== MAP6 (Microtubule associated protein 6), Macaca fascicularis ==

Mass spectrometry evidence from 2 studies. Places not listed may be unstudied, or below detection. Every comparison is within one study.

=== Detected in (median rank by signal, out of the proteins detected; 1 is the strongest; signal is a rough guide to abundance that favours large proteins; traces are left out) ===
* cerebral cortex; #430 of 5300 (1 study)
* spinal cord; #500 of 5200 (1 study)

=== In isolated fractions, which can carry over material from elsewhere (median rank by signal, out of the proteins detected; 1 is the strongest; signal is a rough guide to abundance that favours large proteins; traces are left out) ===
* cerebral cortex, synaptosomes; #190 of 7900 (1 study)